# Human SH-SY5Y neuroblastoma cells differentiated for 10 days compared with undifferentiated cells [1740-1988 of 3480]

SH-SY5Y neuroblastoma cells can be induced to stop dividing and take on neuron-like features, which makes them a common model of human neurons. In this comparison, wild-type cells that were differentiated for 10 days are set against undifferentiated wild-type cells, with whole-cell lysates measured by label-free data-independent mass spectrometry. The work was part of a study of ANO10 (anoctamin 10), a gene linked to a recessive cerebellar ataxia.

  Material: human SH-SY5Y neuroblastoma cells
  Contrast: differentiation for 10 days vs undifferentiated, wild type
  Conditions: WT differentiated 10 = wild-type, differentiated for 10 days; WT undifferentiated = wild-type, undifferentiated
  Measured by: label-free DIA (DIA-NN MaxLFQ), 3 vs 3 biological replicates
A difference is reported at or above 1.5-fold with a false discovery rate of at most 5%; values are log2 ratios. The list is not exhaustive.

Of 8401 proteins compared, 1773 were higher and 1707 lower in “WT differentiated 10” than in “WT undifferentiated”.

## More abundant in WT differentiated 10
gene_name	accession	log2_ratio	consistent_replicates
HIBCH	Q6NVY1	+1.0	3/3
DDR2	Q16832	+1.0	3/3
ACVR1	Q04771	+1.0	3/3
ABCA3	Q99758	+1.0	3/3
RFFL	Q8WZ73	+1.0	3/3
SLC7A6	Q92536	+1.0	3/3
MTCH2	Q9Y6C9	+1.0	3/3
TATDN3	Q17R31	+1.0	3/3
MARCKSL1	P49006	+1.0	3/3
WARS2	Q9UGM6	+1.0	3/3
TMEM38B	Q9NVV0	+1.0	3/3
REC8	O95072	+1.0	3/3
PSME2	Q9UL46	+1.0	3/3
CDKN1B	P46527	+1.0	3/3
EFCAB14	O75071	+1.0	3/3
EFCAB7	A8K855	+1.0	3/3
STIMATE	Q86TL2	+1.0	3/3
DLST	P36957	+1.0	3/3
RAB29	O14966	+1.0	3/3
ITM2B	Q9Y287	+1.0	3/3
SEZ6L2	Q6UXD5	+1.0	3/3
DAAM1	Q9Y4D1	+1.0	3/3
PRDX5	P30044	+1.0	3/3
PEX11B	O96011	+1.0	3/3
BCL2L1	Q07817	+1.0	3/3
RBKS	Q9H477	+1.0	3/3
LRRC4B	Q9NT99	+1.0	3/3
CLN5	O75503	+1.0	3/3
TANC2	Q9HCD6	+1.0	3/3
ETFB	P38117	+1.0	3/3
VAMP7	P51809	+1.0	3/3
DUSP3	P51452	+1.0	3/3
PLCE1	Q9P212	+1.0	3/3
FAF2	Q96CS3	+1.0	3/3
ATXN1	P54253	+1.0	3/3
RMDN3	Q96TC7	+1.0	3/3
RPS27L	Q71UM5	+1.0	3/3
SERGEF	Q9UGK8	+1.0	3/3
SSH1	Q8WYL5	+1.0	3/3
ELMOD2	Q8IZ81	+1.0	3/3
CALCOCO1	Q9P1Z2	+1.0	3/3
IMMP2L	Q96T52	+1.0	3/3
ACADSB	P45954	+1.0	3/3
FAM210A	Q96ND0	+1.0	3/3
IMPA1	P29218	+1.0	3/3
ROBO1	Q9Y6N7	+1.0	3/3
PEX26	Q7Z412	+1.0	3/3
CNN3	Q15417	+1.0	3/3
LMTK2	Q8IWU2	+1.0	3/3
MAPK12	P53778	+1.0	3/3
MTIF3	Q9H2K0	+1.0	3/3
DHTKD1	Q96HY7	+1.0	3/3
GSTZ1	O43708	+1.0	3/3
RUFY3	Q7L099	+1.0	3/3
TXN2	Q99757	+1.0	3/3
PSTPIP2	Q9H939	+1.0	3/3
PLGRKT	Q9HBL7	+1.0	3/3
CBLB	Q13191	+1.0	3/3
SSBP1	Q04837	+1.0	3/3
ME3	Q16798	+1.0	3/3
SYPL1	Q16563	+1.0	3/3
HACL1	Q9UJ83	+1.0	3/3
ARL10	Q8N8L6	+1.0	3/3
CHMP2B	Q9UQN3	+1.0	3/3
DMD	P11532	+1.0	3/3
PAM16	Q9Y3D7	+1.0	3/3
MFAP3	P55082	+1.0	3/3
CYB5R3	P00387	+1.0	3/3
NIT1	Q86X76	+0.9	3/3
UGGT1	Q9NYU2	+0.9	3/3
ACP2	P11117	+0.9	3/3
PCCB	P05166	+0.9	3/3
DLG1	Q12959	+0.9	3/3
LZTFL1	Q9NQ48	+0.9	3/3
ABCB7	O75027	+0.9	3/3
BBS4	Q96RK4	+0.9	3/3
L2HGDH	Q9H9P8	+0.9	3/3
HINT3	Q9NQE9	+0.9	3/3
PCCA	P05165	+0.9	3/3
LYRM4	Q9HD34	+0.9	3/3
TRPM4	Q8TD43	+0.9	3/3
TSPAN6	O43657	+0.9	3/3
TMTC2	Q8N394	+0.9	3/3
PIP5KL1	Q5T9C9	+0.9	3/3
ABHD16A	O95870	+0.9	3/3
HDDC2	Q7Z4H3	+0.9	3/3
CYP4V2	Q6ZWL3	+0.9	3/3
C8orf82	Q6P1X6	+0.9	3/3
LYPLA2	O95372	+0.9	3/3
SIGMAR1	Q99720	+0.9	3/3
CLN8	Q9UBY8	+0.9	3/3
EXOG	Q9Y2C4	+0.9	3/3
TASP1	Q9H6P5	+0.9	3/3
NDUFAB1	O14561	+0.9	3/3
TAB3	Q8N5C8	+0.9	3/3
HMGCL	P35914	+0.9	3/3
PDCD4	Q53EL6	+0.9	3/3
AGPAT3	Q9NRZ7	+0.9	3/3
ACADM	P11310	+0.9	3/3
BPHL	Q86WA6	+0.9	3/3
OSBPL7	Q9BZF2	+0.9	3/3
OPA1	O60313	+0.9	3/3
GDAP2	Q9NXN4	+0.9	3/3
NADK2	Q4G0N4	+0.9	3/3
APOO	Q9BUR5	+0.9	3/3
MDH2	P40926	+0.9	3/3
HS6ST1	O60243	+0.9	3/3
PLA2G15	Q8NCC3	+0.9	3/3
CLCN3	P51790	+0.9	3/3
VTI1B	Q9UEU0	+0.9	3/3
FBXO6	Q9NRD1	+0.9	3/3
TMEM126A	Q9H061	+0.9	3/3
SH3BGRL	O75368	+0.9	3/3
F8A1	P23610	+0.9	3/3
TBX2	Q13207	+0.9	3/3
CPVL	Q9H3G5	+0.9	3/3
IREB2	P48200	+0.9	3/3
PDCD6	O75340	+0.9	3/3
NSDHL	Q15738	+0.9	3/3
COX5A	P20674	+0.9	3/3
AMIGO3	Q86WK7	+0.9	3/3
PYCR1	P32322	+0.9	3/3
VDAC2	P45880	+0.9	3/3
MTX3	Q5HYI7	+0.9	3/3
ICA1	Q05084	+0.9	3/3

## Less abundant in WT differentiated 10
symbol	accession	log2_ratio	consistent_replicates
GAS2L1	Q99501	-0.9	3/3
AP1G2	O75843	-0.9	3/3
SUGP2	Q8IX01	-0.9	3/3
PRPF40B	Q6NWY9	-0.9	3/3
KMT2C	Q8NEZ4	-0.9	3/3
ORC3	Q9UBD5	-0.9	3/3
ZNF507	Q8TCN5	-0.9	3/3
FOXP4	Q8IVH2	-0.9	3/3
NSUN5	Q96P11	-0.9	3/3
ATF7IP	Q6VMQ6	-0.9	3/3
CIZ1	Q9ULV3	-0.9	3/3
IRF2BP2	Q7Z5L9	-0.9	3/3
GMPS	P49915	-0.9	3/3
MADD	Q8WXG6	-0.9	3/3
PWWP3A	Q2TAK8	-0.9	2/2
MORC3	Q14149	-0.9	3/3
THBS1	P07996	-0.9	3/3
PTAR1	Q7Z6K3	-0.9	3/3
PNMA8B	Q9ULN7	-0.9	3/3
HSF2	Q03933	-0.9	3/3
NR2F6	P10588	-0.9	3/3
SHKBP1	Q8TBC3	-0.9	3/3
JADE3	Q92613	-0.9	3/3
ZBTB12	Q9Y330	-0.9	2/2
KCTD1	Q719H9	-0.9	3/3
NSD3	Q9BZ95	-0.9	3/3
HS2ST1	Q7LGA3	-0.9	3/3
EXOSC9	Q06265	-0.9	3/3
RGS12	O14924	-0.9	3/3
ENO3	P13929	-0.9	3/3
PLEC	Q15149	-0.9	3/3
UBE2L3	P68036	-0.9	3/3
POLR2I	P36954	-0.9	3/3
KLHL21	Q9UJP4	-0.9	3/3
MYCT1	Q8N699	-0.9	3/3
PHLDB2	Q86SQ0	-0.9	3/3
GMEB1	Q9Y692	-0.9	3/3
NDE1	Q9NXR1	-0.9	3/3
NABP1	Q96AH0	-0.9	3/3
DDX5	P17844	-0.9	3/3
FEM1A	Q9BSK4	-0.9	3/3
CHD4	Q14839	-0.9	3/3
SELENOO	Q9BVL4	-0.9	3/3
PABIR2	Q7Z309	-0.9	3/3
DDX28	Q9NUL7	-0.9	3/3
XAB2	Q9HCS7	-0.9	3/3
NEK4	P51957	-0.9	3/3
DDX59	Q5T1V6	-0.9	3/3
LEPR	P48357	-0.9	3/3
NFATC2IP	Q8NCF5	-0.9	3/3
PDE1C	Q14123	-0.9	3/3
TBP	P20226	-0.9	3/3
NDUFB3	O43676	-0.9	3/3
USP48	Q86UV5	-0.9	3/3
KMT2B	Q9UMN6	-0.9	3/3
XPC	Q01831	-0.9	3/3
SLC5A7	Q9GZV3	-0.9	3/3
ZNHIT6	Q9NWK9	-0.9	3/3
NAV1	Q8NEY1	-0.9	3/3
SIX4	Q9UIU6	-0.9	3/3
KCTD3	Q9Y597	-0.9	3/3
MAP3K2	Q9Y2U5	-0.9	3/3
SNAPC1	Q16533	-0.9	3/3
CDK19	Q9BWU1	-0.9	3/3
SDCCAG8	Q86SQ7	-0.9	3/3
COL3A1	P02461	-0.9	3/3
SMARCAD1	Q9H4L7	-0.9	3/3
UPF3A	Q9H1J1	-0.9	3/3
TAF1A	Q15573	-0.9	3/3
TPGS1	Q6ZTW0	-0.9	3/3
BRD4	O60885	-0.9	3/3
C2orf69	Q8N8R5	-0.9	3/3
SINHCAF	Q9NP50	-0.9	3/3
MBD3	O95983	-0.9	3/3
ZNF148	Q9UQR1	-0.9	3/3
WAPL	Q7Z5K2	-0.9	3/3
MAGEA6	P43360	-0.9	3/3
RUBCN	Q92622	-0.9	3/3
PPM1G	O15355	-0.9	3/3
GNL3L	Q9NVN8	-0.9	3/3
RPA1	P27694	-0.9	3/3
CLUH	O75153	-0.9	3/3
PLCB3	Q01970	-0.9	3/3
ATG2B	Q96BY7	-0.9	3/3
BUD31	P41223	-0.9	3/3
ING5	Q8WYH8	-0.9	3/3
MAP3K6	O95382	-0.9	3/3
TAF1B	Q53T94	-0.9	3/3
MTERF1	Q99551	-0.9	3/3
SMARCD1	Q96GM5	-0.9	3/3
CEP95	Q96GE4	-0.9	3/3
SP3	Q02447	-0.9	3/3
AQR	O60306	-0.9	3/3
AHDC1	Q5TGY3	-0.9	3/3
NBEAL2	Q6ZNJ1	-0.9	3/3
BAP1	Q92560	-0.9	3/3
FBXO4	Q9UKT5	-0.9	3/3
ASS1	P00966	-0.9	3/3
EEF2KMT	Q96G04	-0.9	3/3
KDM6A	O15550	-0.9	3/3
RSBN1	Q5VWQ0	-0.9	3/3
TPT1	P13693	-0.9	3/3
ATP1B1	P05026	-0.9	3/3
MARCHF7	Q9H992	-0.9	3/3
SPOP	O43791	-0.9	3/3
REEP4	Q9H6H4	-0.9	3/3
DHRS13	Q6UX07	-0.9	3/3
ABITRAM	Q9NX38	-0.9	3/3
UBOX5	O94941	-0.9	3/3
MTA3	Q9BTC8	-0.9	3/3
ZNF3	P17036	-0.9	3/3
CAD	P27708	-0.9	3/3
MAT2A	P31153	-0.9	3/3
VRK3	Q8IV63	-0.9	3/3
CKMT1A	P12532	-0.9	3/3
PMM1	Q92871	-0.9	3/3
CRIPT	Q9P021	-0.9	3/3
MAB21L2	Q9Y586	-0.9	3/3
RPS27	P42677	-0.9	3/3
SLBP	Q14493	-0.9	3/3
ZMYM1	Q5SVZ6	-0.9	3/3
ITGA6	P23229	-0.9	3/3
RIOK2	Q9BVS4	-0.9	3/3
DUSP11	O75319	-0.9	3/3